Rattus norvegicus LOC499770, Protein LOC499770

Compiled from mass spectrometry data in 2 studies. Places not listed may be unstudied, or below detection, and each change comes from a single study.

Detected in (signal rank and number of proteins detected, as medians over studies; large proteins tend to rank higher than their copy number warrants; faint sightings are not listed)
- R28 cells | #2400 of 4200 (1 study)

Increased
- 3 days of differentiation vs undifferentiated myoblasts [membrane-enriched fraction of rat L6 myoblast cell line differentiated into myotubes]: 1.5x (n=3)
- 7-day myotubes vs undifferentiated myoblasts [membrane-enriched fraction of rat L6 myoblast cell line differentiated into myotubes]: 1.8x (n=3)